# Danio rerio chkb – Ethanolamine kinase [Q1LXT9]

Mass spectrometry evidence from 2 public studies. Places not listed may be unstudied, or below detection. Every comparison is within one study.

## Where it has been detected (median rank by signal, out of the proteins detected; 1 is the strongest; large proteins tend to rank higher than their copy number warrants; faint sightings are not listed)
  liver  #2300 of 5200 (1 study)
  PAC2 cells  #3200 of 6400 (1 study)

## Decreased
  day 14 (stationary phase) vs day 8 (exponential phase), in zebrafish PAC2 embryonic cell line cultured cells: 1.8× (n=4)
  day 28 (late stationary phase) vs day 4 (early exponential phase), in zebrafish PAC2 embryonic cell line cultured cells: 1.5× (n=3)
  day 18 (early stationary phase) vs day 7 (mid-exponential phase), in zebrafish PAC2 embryonic cell line cultured cells: 1.7× (n=3)